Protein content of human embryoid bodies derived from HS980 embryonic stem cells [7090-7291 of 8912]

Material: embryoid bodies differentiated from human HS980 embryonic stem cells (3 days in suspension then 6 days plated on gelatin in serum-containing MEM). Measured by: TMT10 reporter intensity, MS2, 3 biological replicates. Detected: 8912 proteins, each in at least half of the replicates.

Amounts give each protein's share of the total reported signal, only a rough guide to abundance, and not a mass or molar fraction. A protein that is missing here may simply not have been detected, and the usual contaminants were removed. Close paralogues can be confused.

| gene | accession | name | abundance (ppm) |
| --- | --- | --- | --- |
| BORCS5 | Q969J3 | BLOC-1-related complex subunit 5 | 10 |
| TBC1D25 | Q3MII6 | TBC1 domain family member 25 | 10 |
| ZNF277 | Q9NRM2 | Zinc finger protein 277 | 10 |
| RADX | Q6NSI4 | RPA-related protein RADX | 10 |
| STAMBPL1 | Q96FJ0 | AMSH-like protease | 10 |
| RHOBTB3 | O94955 | Rho-related BTB domain-containing protein 3 | 10 |
| GPR50 | Q13585 | Melatonin-related receptor | 10 |
| PPP1R11 | O60927 | E3 ubiquitin-protein ligase PPP1R11 | 10 |
| ZFYVE26 | Q68DK2 | Zinc finger FYVE domain-containing protein 26 | 10 |
| PACSIN1 | Q9BY11 | Protein kinase C and casein kinase substrate in neurons protein 1 | 10 |
| BBC3 | Q9BXH1 | Bcl-2-binding component 3, isoforms 1/2 | 9.9 |
| CHN2 | P52757 | Beta-chimaerin | 9.9 |
| SOCS6 | O14544 | Suppressor of cytokine signaling 6 | 9.9 |
| DKK3 | Q9UBP4 | Dickkopf-related protein 3 | 9.9 |
| ISCA1 | Q9BUE6 | Iron-sulfur cluster assembly 1 homolog, mitochondrial | 9.9 |
| DENND3 | A2RUS2 | DENN domain-containing protein 3 | 9.9 |
| FHIP2B | Q86V87 | FHF complex subunit HOOK-interacting protein 2B | 9.9 |
| TUBA8 | Q9NY65 | Tubulin alpha-8 chain | 9.9 |
| ZNF737 | O75373 | Zinc finger protein 737 | 9.9 |
| PRKCQ | Q04759 | Protein kinase C theta type | 9.9 |
| NDFIP2 | Q9NV92 | NEDD4 family-interacting protein 2 | 9.9 |
| COX6A1 | P12074 | Cytochrome c oxidase subunit 6A1, mitochondrial | 9.9 |
| MAPT | P10636 | Microtubule-associated protein tau | 9.9 |
| MOCS1 | Q9NZB8 | Molybdenum cofactor biosynthesis protein 1 | 9.9 |
| MAPKBP1 | O60336 | Mitogen-activated protein kinase-binding protein 1 | 9.8 |
| COMTD1 | Q86VU5 | Catechol O-methyltransferase domain-containing protein 1 | 9.8 |
| GON7 | Q9BXV9 | EKC/KEOPS complex subunit GON7 | 9.8 |
| GET1 | O00258 | Guided entry of tail-anchored proteins factor 1 | 9.8 |
| NBEA | Q8NFP9 | Neurobeachin | 9.8 |
| KANSL2 | Q9H9L4 | KAT8 regulatory NSL complex subunit 2 | 9.8 |
| VMA22 | Q96NT0 | Vacuolar ATPase assembly protein VMA22 | 9.8 |
| NFATC2IP | Q8NCF5 | NFATC2-interacting protein | 9.8 |
| SPHK2 | A0A075B7A1 | sphingosine kinase | 9.8 |
| AKIRIN2 | Q53H80 | Akirin-2 | 9.8 |
| CTNNA2 | P26232 | Catenin alpha-2 | 9.7 |
| CDH6 | P55285 | Cadherin-6 | 9.7 |
| PDE6D | O43924 | Retinal rod rhodopsin-sensitive cGMP 3',5'-cyclic phosphodiesterase subunit delta | 9.7 |
| WNK4 | Q96J92 | Serine/threonine-protein kinase WNK4 | 9.7 |
| WWP1 | Q9H0M0 | NEDD4-like E3 ubiquitin-protein ligase WWP1 | 9.7 |
| MLF2 | Q15773 | Myeloid leukemia factor 2 | 9.7 |
| DYNC2I1 | Q8WVS4 | Cytoplasmic dynein 2 intermediate chain 1 | 9.7 |
| MBLAC2 | Q68D91 | Acyl-coenzyme A thioesterase MBLAC2 | 9.7 |
| KCNQ5 | Q9NR82 | Potassium voltage-gated channel subfamily KQT member 5 | 9.7 |
| MCFD2 | Q8NI22 | Multiple coagulation factor deficiency protein 2 | 9.7 |
| ECHDC3 | Q96DC8 | Enoyl-CoA hydratase domain-containing protein 3, mitochondrial | 9.6 |
| SCRN3 | Q0VDG4 | Secernin-3 | 9.6 |
| SYDE2 | Q5VT97 | Rho GTPase-activating protein SYDE2 | 9.6 |
| ALKBH1 | Q13686 | Nucleic acid dioxygenase ALKBH1 | 9.6 |
| GRPR | P30550 | Gastrin-releasing peptide receptor | 9.6 |
| ZNF646 | O15015 | Zinc finger protein 646 | 9.6 |
| SMIM26 | A0A096LP01 | Small integral membrane protein 26 | 9.6 |
| CASP4 | P49662 | Caspase-4 | 9.6 |
| HACE1 | Q8IYU2 | E3 ubiquitin-protein ligase HACE1 | 9.6 |
| ITPRIP | Q8IWB1 | Inositol 1,4,5-trisphosphate receptor-interacting protein | 9.6 |
| RNF146 | Q9NTX7 | E3 ubiquitin-protein ligase RNF146 | 9.6 |
| PHF12 | Q96QT6 | PHD finger protein 12 | 9.6 |
| EPHX2 | P34913 | Bifunctional epoxide hydrolase 2 | 9.6 |
| SMC1B | Q8NDV3 | Structural maintenance of chromosomes protein 1B | 9.6 |
| MSL1 | Q68DK7 | Male-specific lethal 1 homolog | 9.6 |
| MAPK1IP1L | Q8NDC0 | MAPK-interacting and spindle-stabilizing protein-like | 9.6 |
| BTBD2 | Q9BX70 | BTB/POZ domain-containing protein 2 | 9.5 |
| TRIM36 | Q9NQ86 | E3 ubiquitin-protein ligase TRIM36 | 9.5 |
| RNF138 | Q8WVD3 | E3 ubiquitin-protein ligase RNF138 | 9.5 |
| SYT7 | O43581 | Synaptotagmin-7 | 9.5 |
| BTBD8 | Q5XKL5 | BTB/POZ domain-containing protein 8 | 9.5 |
| DLC1 | Q96QB1 | Rho GTPase-activating protein 7 | 9.5 |
| ALG3 | Q92685 | Dol-P-Man:Man(5)GlcNAc(2)-PP-Dol alpha-1,3-mannosyltransferase | 9.5 |
| TESC | Q96BS2 | Calcineurin B homologous protein 3 | 9.5 |
| DCAF10 | Q5QP82 | DDB1- and CUL4-associated factor 10 | 9.5 |
| TET2 | Q6N021 | Methylcytosine dioxygenase TET2 | 9.5 |
| C2orf76 | Q3KRA6 | UPF0538 protein C2orf76 | 9.4 |
| EFNB3 | Q15768 | Ephrin-B3 | 9.4 |
| NFIL3 | Q16649 | Nuclear factor interleukin-3-regulated protein | 9.4 |
| VWF | P04275 | von Willebrand factor | 9.4 |
| ZNF668 | Q96K58 | Zinc finger protein 668 | 9.4 |
| POGK | Q9P215 | Pogo transposable element with KRAB domain | 9.4 |
| PSMC3IP | Q9P2W1 | Homologous-pairing protein 2 homolog | 9.4 |
| ICA1 | Q05084 | Islet cell autoantigen 1 | 9.4 |
| RPS6KA6 | Q9UK32 | Ribosomal protein S6 kinase alpha-6 | 9.4 |
| TRAF3IP1 | Q8TDR0 | TRAF3-interacting protein 1 | 9.4 |
| ACHE | P22303 | Acetylcholinesterase | 9.4 |
| COX18 | Q8N8Q8 | Cytochrome c oxidase assembly protein COX18, mitochondrial | 9.4 |
| STARD4 | Q96DR4 | StAR-related lipid transfer protein 4 | 9.4 |
| SHPRH | Q149N8 | E3 ubiquitin-protein ligase SHPRH | 9.4 |
| ZFP64 | Q9NTW7 | Zinc finger protein 64 | 9.4 |
| PSRC1 | Q6PGN9 | Proline/serine-rich coiled-coil protein 1 | 9.3 |
| COCH | O43405 | Cochlin | 9.3 |
| ATP1A2 | P50993 | Sodium/potassium-transporting ATPase subunit alpha-2 | 9.3 |
| TM7SF3 | Q9NS93 | Transmembrane 7 superfamily member 3 | 9.3 |
| TMEM41A | Q96HV5 | Transmembrane protein 41A | 9.3 |
| PFKFB4 | Q16877 | 6-phosphofructo-2-kinase/fructose-2,6-bisphosphatase 4 | 9.3 |
| RLF | Q13129 | Zinc finger protein Rlf | 9.3 |
| TMCO3 | Q6UWJ1 | Transmembrane and coiled-coil domain-containing protein 3 | 9.3 |
| SERINC1 | Q9NRX5 | Serine incorporator 1 | 9.3 |
| MFSD11 | O43934 | UNC93-like protein MFSD11 | 9.3 |
| MTFR1 | Q15390 | Mitochondrial fission regulator 1 | 9.3 |
| ARL6 | Q9H0F7 | ADP-ribosylation factor-like protein 6 | 9.3 |
| FAM117B | Q6P1L5 | Protein FAM117B | 9.3 |
| ADAT3 | Q96EY9 | Probable inactive tRNA-specific adenosine deaminase-like protein 3 | 9.3 |
| DUSP11 | O75319 | RNA/RNP complex-1-interacting phosphatase | 9.3 |
| PNMA1 | Q8ND90 | Paraneoplastic antigen Ma1 | 9.3 |
| MED17 | Q9NVC6 | Mediator of RNA polymerase II transcription subunit 17 | 9.3 |
| COMMD5 | Q9GZQ3 | COMM domain-containing protein 5 | 9.3 |
| ANKRD63 | C9JTQ0 | Ankyrin repeat domain-containing protein 63 | 9.3 |
| FXYD7 | P58549 | FXYD domain-containing ion transport regulator 7 | 9.3 |
| TNK1 | Q13470 | Non-receptor tyrosine-protein kinase TNK1 | 9.2 |
| UBXN2B | Q14CS0 | UBX domain-containing protein 2B | 9.2 |
| ZBTB11 | O95625 | Zinc finger and BTB domain-containing protein 11 | 9.2 |
| SEMA4B | Q9NPR2 | Semaphorin-4B | 9.2 |
| ANKRD16 | Q6P6B7 | Ankyrin repeat domain-containing protein 16 | 9.2 |
| TRIM14 | Q14142 | Tripartite motif-containing protein 14 | 9.2 |
| CLIC6 | Q96NY7 | Chloride intracellular channel protein 6 | 9.2 |
| ROGDI | Q9GZN7 | Protein rogdi homolog | 9.2 |
| NUDT3 | O95989 | Diphosphoinositol polyphosphate phosphohydrolase 1 | 9.2 |
| KIAA0586 | Q9BVV6 | Protein TALPID3 | 9.2 |
| SSH2 | Q76I76 | Protein phosphatase Slingshot homolog 2 | 9.2 |
| PPP2R3C | Q969Q6 | Serine/threonine-protein phosphatase 2A regulatory subunit B'' subunit gamma | 9.2 |
| AP3S2 | P59780 | AP-3 complex subunit sigma-2 | 9.1 |
| NAPB | Q9H115 | Beta-soluble NSF attachment protein | 9.1 |
| pk | D4Q8H0 | Protein kinase | 9.1 |
| HERPUD1 | Q15011 | Homocysteine-responsive endoplasmic reticulum-resident ubiquitin-like domain member 1 protein | 9.1 |
| NDOR1 | Q9UHB4 | NADPH-dependent diflavin oxidoreductase 1 | 9.1 |
| CHKB | Q9Y259 | Choline/ethanolamine kinase | 9.1 |
| ZSCAN18 | Q8TBC5 | Zinc finger and SCAN domain-containing protein 18 | 9.1 |
| CDK8 | P49336 | Cyclin-dependent kinase 8 | 9.1 |
| DCN | P07585 | Decorin | 9.1 |
| TNFRSF10B | O14763 | Tumor necrosis factor receptor superfamily member 10B | 9.1 |
| SLC6A8 | P48029 | Sodium- and chloride-dependent creatine transporter 1 | 9.1 |
| PWWP3A | Q2TAK8 | PWWP domain-containing DNA repair factor 3A | 9.1 |
| INPP4B | O15327 | Inositol polyphosphate 4-phosphatase type II | 9.1 |
| ICA1L | Q8NDH6 | Islet cell autoantigen 1-like protein | 9.1 |
| RNF216 | Q9NWF9 | E3 ubiquitin-protein ligase RNF216 | 9.1 |
| ANAPC16 | Q96DE5 | Anaphase-promoting complex subunit 16 | 9.1 |
| AGFG2 | O95081 | Arf-GAP domain and FG repeat-containing protein 2 | 9 |
| ERICH5 | Q6P6B1 | Glutamate-rich protein 5 | 9 |
| MBOAT2 | Q6ZWT7 | Membrane-bound glycerophospholipid O-acyltransferase 2 | 9 |
| SERPINB7 | O75635 | Serpin B7 | 9 |
| RABIF | P47224 | Guanine nucleotide exchange factor MSS4 | 9 |
| PCDH18 | Q9HCL0 | Protocadherin-18 | 9 |
| MSL3 | Q8N5Y2 | MSL complex subunit 3 | 9 |
| VAMP2 | P63027 | Vesicle-associated membrane protein 2 | 9 |
| PRMT9 | Q6P2P2 | Protein arginine N-methyltransferase 9 | 9 |
| HUS1 | O60921 | Checkpoint protein HUS1 | 9 |
| SLC30A7 | Q8NEW0 | Zinc transporter 7 | 9 |
| KLHL36 | Q8N4N3 | Kelch-like protein 36 | 9 |
| GTF2H3 | Q13889 | General transcription factor IIH subunit 3 | 9 |
| PGLYRP2 | Q96PD5 | N-acetylmuramoyl-L-alanine amidase | 9 |
| CIAO2A | Q9H5X1 | Cytosolic iron-sulfur assembly component 2A | 8.9 |
| TGIF2 | Q9GZN2 | Homeobox protein TGIF2 | 8.9 |
| SECISBP2L | Q93073 | Selenocysteine insertion sequence-binding protein 2-like | 8.9 |
| DESI1 | Q6ICB0 | Desumoylating isopeptidase 1 | 8.9 |
| PRUNE2 | Q8WUY3 | Protein prune homolog 2 | 8.9 |
| TRDMT1 | O14717 | tRNA (cytosine(38)-C(5))-methyltransferase | 8.9 |
| RASSF1 | Q9NS23 | Ras association domain-containing protein 1 | 8.9 |
| F11 | P03951 | Coagulation factor XI | 8.9 |
| H7C417 | H7C417 | CRAL-TRIO domain-containing protein | 8.9 |
| PTEN | P60484 | Phosphatidylinositol 3,4,5-trisphosphate 3-phosphatase and dual-specificity protein phosphatase PTEN | 8.9 |
| PTPRS | Q13332 | Receptor-type tyrosine-protein phosphatase S | 8.9 |
| NPRL3 | Q12980 | GATOR1 complex protein NPRL3 | 8.9 |
| RNF11 | Q9Y3C5 | RING finger protein 11 | 8.9 |
| PLEKHO1 | Q53GL0 | Pleckstrin homology domain-containing family O member 1 | 8.9 |
| FAM124A | Q86V42 | Protein FAM124A | 8.8 |
| ZNF518A | Q6AHZ1 | Zinc finger protein 518A | 8.8 |
| COPRS | Q9NQ92 | Coordinator of PRMT5 and differentiation stimulator | 8.8 |
| SIDT2 | Q8NBJ9 | SID1 transmembrane family member 2 | 8.8 |
| SOS2 | Q07890 | Son of sevenless homolog 2 | 8.8 |
| ZHX3 | Q9H4I2 | Zinc fingers and homeoboxes protein 3 | 8.8 |
| CHAC2 | Q8WUX2 | Glutathione-specific gamma-glutamylcyclotransferase 2 | 8.8 |
| FOXJ3 | Q9UPW0 | Forkhead box protein J3 | 8.8 |
| IFFO2 | Q5TF58 | Intermediate filament family orphan 2 | 8.8 |
| SUPT3H | O75486 | Transcription initiation protein SPT3 homolog | 8.8 |
| WDR53 | Q7Z5U6 | WD repeat-containing protein 53 | 8.8 |
| PRR36 | Q9H6K5 | Proline-rich protein 36 | 8.8 |
| RUNDC1 | Q96C34 | RUN domain-containing protein 1 | 8.8 |
| ASAP3 | Q8TDY4 | Arf-GAP with SH3 domain, ANK repeat and PH domain-containing protein 3 | 8.8 |
| KAT2A | Q92830 | Histone acetyltransferase KAT2A | 8.8 |
| RBM4B | Q9BQ04 | RNA-binding protein 4B | 8.8 |
| BTN2A1 | Q7KYR7 | Butyrophilin subfamily 2 member A1 | 8.8 |
| LIN7A | O14910 | Protein lin-7 homolog A | 8.8 |
| C2CD4C | Q8TF44 | C2 calcium-dependent domain-containing protein 4C | 8.8 |
| CIB1 | Q99828 | Calcium and integrin-binding protein 1 | 8.8 |
| PRG4 | Q92954 | Proteoglycan 4 | 8.8 |
| MSRB3 | F5H6G9 | Peptide-methionine (R)-S-oxide reductase | 8.8 |
| MANEA | Q5SRI9 | Glycoprotein endo-alpha-1,2-mannosidase | 8.8 |
| AP5B1 | Q2VPB7 | AP-5 complex subunit beta-1 | 8.8 |
| MT1E | P04732 | Metallothionein-1E | 8.7 |
| RSPRY1 | Q96DX4 | RING finger and SPRY domain-containing protein 1 | 8.7 |
| UGT3A2 | Q3SY77 | UDP-glucuronosyltransferase 3A2 | 8.7 |
| WDR35 | Q9P2L0 | WD repeat-containing protein 35 | 8.7 |
| RAB3A | P20336 | Ras-related protein Rab-3A | 8.7 |
| ARHGAP11A | Q6P4F7 | Rho GTPase-activating protein 11A | 8.7 |
| LIN54 | Q6MZP7 | Protein lin-54 homolog | 8.7 |
| LATS1 | O95835 | Serine/threonine-protein kinase LATS1 | 8.7 |
| MED13 | Q9UHV7 | Mediator of RNA polymerase II transcription subunit 13 | 8.7 |
| KDM4A | O75164 | Lysine-specific demethylase 4A | 8.7 |
| MRPL32 | Q9BYC8 | Large ribosomal subunit protein bL32m | 8.7 |
| TMEM160 | Q9NX00 | Transmembrane protein 160 | 8.7 |
| ZNF146 | Q15072 | Zinc finger protein OZF | 8.7 |
| CEP128 | Q6ZU80 | Centrosomal protein of 128 kDa | 8.7 |
| SIVA1 | O15304 | Apoptosis regulatory protein Siva | 8.6 |
| MARVELD3 | Q96A59 | MARVEL domain-containing protein 3 | 8.6 |
| CTDSPL | O15194 | CTD small phosphatase-like protein | 8.6 |